Gbp5 – Guanylate-binding protein 5 in Mus musculus

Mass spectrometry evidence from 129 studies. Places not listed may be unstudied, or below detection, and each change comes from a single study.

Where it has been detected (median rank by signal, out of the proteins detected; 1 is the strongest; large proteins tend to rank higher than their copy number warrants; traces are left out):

• lymph node T cells [no. 630 of 7000 (1 study)]
• cecal submucosal edema [no. 370 of 2100 (1 study)]
• spinal cord macrophages [no. 820 of 8400 (1 study)]
• lung tumor [no. 750 of 5500 (1 study)]
• liver sinusoidal endothelial cells [no. 1100 of 6500 (1 study)]
• Th17 cells [no. 980 of 4600 (2 studies, 580 to 1400)]
• abscess interface (Mus musculus with Staphylococcus aureus) [no. 810 of 2200 (1 study)]
• bone marrow-derived macrophages [no. 1600 of 6100 (5 studies, 660 to 3600)]
• brain endothelial cells [no. 1500 of 4900 (4 studies, 960 to 3000)]
• colon [no. 2100 of 8800 (3 studies, 1500 to 3400)]
• activated splenocytes [no. 1600 of 5000 (1 study)]
• cerebral microvessels [no. 1200 of 2300 (1 study)]
• induced regulatory T cells [no. 1500 of 3800 (1 study)]
• CD8+ T cells [no. 2000 of 6600 (13 studies, middle half 1400 to 2900)]
• bone marrow-derived dendritic cells [no. 1600 of 3200 (1 study)]
• activated T cells [no. 1400 of 2300 (1 study)]
• liver endothelial cells [no. 1900 of 4100 (1 study)]
• small intestine [no. 2600 of 6900 (1 study)]
• CD4+ T cells [no. 2600 of 7100 (7 studies, 890 to 4800)]
• lung neutrophils [no. 2100 of 4200 (1 study)]
• bone marrow-derived dendritic cells (Mus musculus with Murine coronavirus) [no. 1700 of 2600 (1 study)]
• splenic red pulp macrophages [no. 2700 of 6400 (1 study)]
• cytotoxic T cells [no. 2800 of 6700 (4 studies, 2500 to 3100)]
• subcutaneous adipose tissue [no. 2800 of 6200 (2 studies, 1200 to 4400)]
• cortex [no. 3100 of 6700 (1 study)]
• T cells [no. 3300 of 7400 (1 study)]
• activated CD4+ T cells [no. 2600 of 4600 (2 studies, 2500 to 2700)]
• Th2 cells [no. 3300 of 7200 (2 studies, 2100 to 4500)]
• lung [no. 3300 of 7000 (7 studies, 2000 to 6200)]
• forebrain [no. 3500 of 7600 (1 study)]
• spleen [no. 3600 of 7800 (8 studies, middle half 2600 to 4300)]
• γδT17 cells [no. 3200 of 6100 (1 study)]
• marginal zone B cells [no. 2900 of 4900 (1 study)]
• splenic marginal zone B cells [no. 2900 of 4900 (1 study)]
• T-cell blasts [no. 2700 of 4100 (1 study)]
• gonadal adipose tissue [no. 3400 of 6400 (1 study)]
• naive CD4+ T cells [no. 2700 of 3800 (1 study)]
• heart left ventricle [no. 2800 of 4200 (1 study)]
• colon (Mus musculus with Citrobacter rodentium) [no. 3000 of 4700 (1 study)]
• B cells [no. 3600 of 6800 (2 studies, 3300 to 3800)]
• visceral adipose tissue [no. 3500 of 6400 (2 studies, 2300 to 4800)]
• peritoneal exudate cells [no. 3100 of 4700 (1 study)]
• natural killer cells [no. 3000 of 4600 (1 study)]
• microglia [no. 3900 of 7400 (3 studies, 3700 to 4400)]
• naive CD8+ T cells [no. 2900 of 4300 (1 study)]
• pericytes [no. 3300 of 5000 (1 study)]
• pancreas [no. 4300 of 7400 (2 studies, 3900 to 4700)]
• peritoneal macrophages [no. 4100 of 6800 (1 study)]
• colon epithelial cells [no. 4400 of 7700 (1 study)]
• activated B cells [no. 4500 of 7800 (2 studies, 4400 to 4700)]
• brown adipose tissue [no. 4000 of 6000 (3 studies, 3100 to 4900)]
• subcutaneous white adipose tissue [no. 4400 of 7100 (2 studies, 4000 to 4800)]
• liver [no. 4500 of 6500 (7 studies, 2400 to 6100)]
• colon epithelium (Mus musculus with Citrobacter rodentium) [no. 4400 of 6300 (1 study)]
• thymus [no. 5400 of 8000 (1 study)]

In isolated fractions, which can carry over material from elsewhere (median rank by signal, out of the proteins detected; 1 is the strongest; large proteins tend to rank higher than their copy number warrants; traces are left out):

• brain microvessels, microvascular fragments [no. 1800 of 9100 (1 study)]
• lung, nuclear extract [no. 2000 of 7400 (1 study)]

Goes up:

• LPS + IL-4 stimulation vs naive, in primary B cells from mouse lymph nodes, activated in culture: 2.8x (n=3)
• anti-CD40 (40 h) vs naive, in B cells purified from lymph nodes of adult C57BL/6 mice: 2.4x (n=3)
• anti-CD40 + IL-4 (40 h) vs naive, in B cells purified from lymph nodes of adult C57BL/6 mice: 5x (n=3)
• anti-IgM + anti-CD40 (40 h) vs naive, in B cells purified from lymph nodes of adult C57BL/6 mice: 3.8x (n=3)
• Compound 27 Elovl1 inhibitor (5 days) vs vehicle, in cytoplasmic fraction of bone marrow cells from INR leukemic mice co-cultured with bone marrow endothelial cells: 1.8x (n=3)
• LPS (6 h) vs untreated, wild type, in bone marrow-derived macrophages from mice: 4.9x (n=3)
• LPS (24 h) vs untreated, wild type, in bone marrow-derived macrophages from mice: 5.1x (n=3)
• LPS (48 h) vs untreated, wild type, in bone marrow-derived macrophages from mice: 2.1x (n=3)
• LPS vs untreated, in bone marrow-derived macrophages of C57BL/6 mice differentiated in culture with CSF1: 84x (n=3)
• LPS (10 ng/ml, 24 h) vs untreated, in bone marrow-derived macrophages differentiated in vitro with M-CSF from C57BL/6J mice: 20x (n=4)
• leukemia with heterozygous mutant IL7R vs control pro/pre-B cells, in sorted CD45-intermediate B220-intermediate IgM-negative pro- and pre-B cell precursors from bone marrow of mice: 7.2x (n=3)
• leukemia with homozygous mutant IL7R vs control pro/pre-B cells, in sorted CD45-intermediate B220-intermediate IgM-negative pro- and pre-B cell precursors from bone marrow of mice: 3.4x (n=3)
• LPS vs vehicle, in brains of adult mice: 6.3x (n=5)
• CpG ODN 1668 vs vehicle control, in CD8+ T cells from mouse spleen expanded ex vivo: 5.1x (n=5)
• CD3/CD28 stimulation for 48 h vs not stimulated, Foxk1 knockout, in CD8+ T cells from wild-type mice: 7.1x (n=4)
• lysolecithin lesion at 14 dpi vs no injection, in corpus callosum of mice: quantified only in 14 dpi (n=5)
• Sindbis-eGFP vector (72 h) vs PBS injection, in organotypic hippocampal slice cultures from C57BL/6 mouse pups: quantified only in Sindbis 72 h (n=6)
• LPS (24 h) vs untreated, in wild type cells, in immortalized adult-derived mouse microglial (IMG) cells: quantified only in WT LPS (n=3)
• LPS (24 h) vs untreated, in Kdm5b knockout cells, in immortalized adult-derived mouse microglial (IMG) cells: quantified only in KO LPS (n=3)
• LPS (200 ng/ml, 8 h) vs untreated, in immortalized bone marrow-derived macrophages (iBMDMs) from mouse: quantified only in LPS (n=4)
• wild-type Citrobacter rodentium infection vs uninfected, in intestinal epithelial cells isolated from the colon of mice: 2.7x (n=2)
• infection with Citrobacter rodentium lacking Map and EspF vs uninfected, in intestinal epithelial cells isolated from the colon of mice: 2x (n=2)
• sepsis-associated acute kidney injury vs sepsis without kidney injury, both 24 h after LPS, in kidney of adult male C57BL/6 mice: 14x (n=6)
• CDAHFD vs regular chow, in liver of mice: 2.1x (n=6)
• arachidonic acid-rich ARASCO oil diet vs standard HFFC diet, in Faah S268D knock-in mice, in liver of adult mice fed a high-fat, high-fructose, high-cholesterol (HFFC) diet: 2.6x (n=7)
• HCC recurrence vs no recurrence, in distant normal liver tissue of mice with hepatocellular carcinoma: 3.9x (n=7)
• H5N1 NS1 mutant (7 d) vs mock, in lungs of 22-week-old C57BL/6J mice: quantified only in H5N1 NS1 7 d (n=3)
• LPS plus insulin vs saline control, in lung of adult male C57BL/6 mice: quantified only in LPS + insulin (n=3)
• human P301L tau AAV vs control AAV, without prior alcohol, in FACS-sorted microglia from brains of adult C57BL/6 mice: 1.6x (n=15)
• CpG vs mock, in MutuDC dendritic cell line from mouse: quantified only in CpG (n=3)
• rd10 (vehicle-treated) vs normal C57BL/6J, in neural retina of mice at postnatal day 18: quantified only in rd10 vehicle (n=4)
• treated vs untreated, in proximal colon of mice: 5.7x (n=8)
• IFN-γ and LPS (24 h) vs untreated, in mouse RAW264.7 macrophage cell line: 24x (n=3, technical repeats)
• IFN-γ activation vs resting, in phagosomes isolated from RAW264.7 mouse macrophages: 2000x (n=3)
• 14-week-old vs 4-week-old females, in sciatic nerve of C57BL/6J mice: 1.9x (n=3)
• 4 weeks vs 1 week of age, in spleen of C57BL/6J mice: 1.6x (n=10)
• 8 weeks vs 4 weeks of age, in spleen of C57BL/6J mice: 1.6x (n=10)
• IL-1β and IL-23 (psoriatic) vs IL-7 alone (homeostatic), in in vitro-expanded IL-17-producing γδ T cells from mouse lymph nodes: 5.4x (n=12)

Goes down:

• activated vs naive, in primary B cells from mouse lymph nodes: 12x (n=3)
• anti-IgM (40 h) vs naive, in B cells purified from lymph nodes of adult C57BL/6 mice: 3.6x (n=3)
• Compound 27 Elovl1 inhibitor (7 days) vs vehicle, in membrane fraction of bone marrow cells from INR leukemic mice co-cultured with bone marrow endothelial cells: 1.8x (n=3)
• LPS plus dexamethasone vs LPS alone (24 h), in bone marrow-derived macrophages differentiated in vitro with M-CSF from C57BL/6J mice: 1.8x (n=4)
• CD3/CD28 activation for 48 h vs non-stimulated, empty vector, in primary CD4+ T cells from mice transduced with an empty vector: 1.7x (n=4)
• Dot1l knockout vs wild type, in mouse CD8 T cells activated and expanded in culture for 8 days: 1.6x (n=4)
• medium from Atg7 knockout adipocytes vs medium from wild type adipocytes, both on high-fat diet, in medium conditioned for 24 h by gonadal white adipose tissue adipocytes from high-fat-diet-fed mice: 2.3x (n=4)
• Kdm5b knockout pool vs wild type, both with LPS for 24 h, in immortalized adult-derived mouse microglial (IMG) cells: 3.1x (n=3)
• Psmb7 knockout vs ROSA control knockout, both stimulated with LPS, in RAW264.7-Dox-Cas9 mouse macrophage cells with Cas9 induced by doxycycline: 1.5x (n=3)
• fluvastatin pre-treatment vs none, both LPS + IL-4 in normal medium, in splenic B cells from adult C57BL/6J mice: 2.2x (n=4)

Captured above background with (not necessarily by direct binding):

• astrocyte TurboID endfoot pull-down vs tdTomato control pull-down, both PBS-injected, in streptavidin pull-downs of biotinylated proteins from isolated cortical blood vessels of adult mice with astrocyte-specific AAV expression: 3.5x (n=3)
• HA-mGBP2 pull-down vs empty vector pull-down, both infected with Toxoplasma gondii ME49 for 2 h, in anti-HA pull-downs from IFN-γ-stimulated mGBP2-knockout mouse embryonic fibroblasts: 5.4x (n=5)

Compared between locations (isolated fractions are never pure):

• isolated brain endothelial cells vs full brain tissue, in Mus musculus: 47x higher (n=4)
• cTECs vs mTECs, in Mus musculus: 1.3x lower (n=3)
• lung vs liver, ZT10, in Mus musculus nuclear extract: 2.9x higher (n=3)
• TIS vs parental cell lysate, in Mus musculus T-cell blasts: 5x higher (n=3)
• exosomes vs parental cell lysate, in Mus musculus T-cell blasts: 15x higher (n=3)
• TIS vs parental cell lysate, in Mus musculus T-cell blasts: 4.8x higher (n=3)
• exosomes vs parental cell lysate, in Mus musculus T-cell blasts: 7x higher (n=3)